FMOGS-OX3 (Flavin-containing monooxygenase FMO GS-OX3), Arabidopsis thaliana [Q9SXE1]

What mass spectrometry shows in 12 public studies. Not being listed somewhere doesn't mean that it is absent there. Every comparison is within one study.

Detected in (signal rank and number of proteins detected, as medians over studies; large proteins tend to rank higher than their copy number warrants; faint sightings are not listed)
• whole plant [rank 2100 of 4900 (3 studies, 370 to 5700)]
• rosette [rank 2000 of 4000 (2 studies, 1400 to 2500)]
• shoot [rank 2300 of 5000 (2 studies, 1200 to 3400)]
• seedling [rank 3000 of 5800 (5 studies, 1400 to 3500)]

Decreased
• 150 mM NaCl for 2 days vs untreated, in Col-0 [seedlings of Arabidopsis thaliana Col-0]: 1.7× (n=3)
• carbon starvation vs control with carbon, in atg5 knockout [Arabidopsis thaliana plants]: 2.1× (n=4)
• carbon starvation vs control with carbon, in atg7 knockout [Arabidopsis thaliana plants]: 2× (n=4)
• carbon starvation vs control with carbon, in atg8 nine-gene mutant [Arabidopsis thaliana plants]: 1.9× (n=4)